# Chlorocebus sabaeus BIN1, Bridging integrator 1

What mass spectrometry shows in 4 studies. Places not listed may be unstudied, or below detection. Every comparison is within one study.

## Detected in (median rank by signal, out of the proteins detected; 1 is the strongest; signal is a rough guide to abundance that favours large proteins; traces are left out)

- COS-7 cells	rank 1900 of 7900 (1 study)
- Vero E6 cells (Chlorocebus sabaeus with Severe acute respiratory syndrome coronavirus 2)	rank 2300 of 4400 (3 studies, 2100 to 3400)
- Vero E6 cells	rank 2700 of 5100 (2 studies, 1900 to 3400)